**Zymomonas mobilis ZMO1399 (Fatty acid hydroxylase)**

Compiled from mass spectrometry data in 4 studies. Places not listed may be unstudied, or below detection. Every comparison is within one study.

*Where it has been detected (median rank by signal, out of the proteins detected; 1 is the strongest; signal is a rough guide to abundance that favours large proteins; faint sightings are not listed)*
• cultured cells [no. 1100 of 1600 (1 study)]

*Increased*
• 0.1 M isobutanol vs untreated minimal medium, in Zymomonas mobilis ZM4 cultures grown anaerobically: 2.9x (n=4)
• 0.15 M isobutanol vs untreated minimal medium, in Zymomonas mobilis ZM4 cultures grown anaerobically: 2x (n=4)

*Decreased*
• oxygen exposure for 120 min vs anaerobic time zero, in Zymomonas mobilis ZM4 cultures in minimal glucose medium: 1.8x (n=3)
• aerobic vs anaerobic growth, rich medium, stationary phase, in Zymomonas mobilis ZM4 cells grown in rich medium with glucose: quantified only in RMG anaerobic stationary (n=3)
• minimal vs rich medium, anaerobic, growth phase, in Zymomonas mobilis ZM4 cells grown in minimal medium with glucose vs Zymomonas mobilis ZM4 cells grown in rich medium with glucose: 2x (n=3)